SUN2 SUN domain-containing protein in Cavia porcellus

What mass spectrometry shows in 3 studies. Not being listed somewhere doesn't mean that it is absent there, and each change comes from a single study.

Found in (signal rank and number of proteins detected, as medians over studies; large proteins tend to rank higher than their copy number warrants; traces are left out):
  sclera — no. 460 of 6100 (1 study)
  choroid — no. 600 of 6700 (1 study)
  cochlea — no. 880 of 1300 (1 study)
  retina — no. 3100 of 6600 (1 study)

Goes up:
  left ventricle free wall of guinea pig hearts | aortic constriction plus isoproterenol heart failure vs sham control | 1.3-fold (n=4)